Plasmodium falciparum RNA-binding protein, putative (PF3D7_1445600)

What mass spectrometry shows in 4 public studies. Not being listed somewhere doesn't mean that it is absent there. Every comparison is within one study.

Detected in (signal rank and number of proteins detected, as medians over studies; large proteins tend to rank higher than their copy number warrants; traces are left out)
gametocytes	rank 1700 of 4300 (1 study)
cultured cells	rank 1900 of 3800 (2 studies, 1400 to 2400)
cultured cells (Plasmodium falciparum with Homo sapiens)	rank 1700 of 2500 (1 study)
asexual blood stage (Plasmodium falciparum with Homo sapiens)	rank 3300 of 5900 (1 study)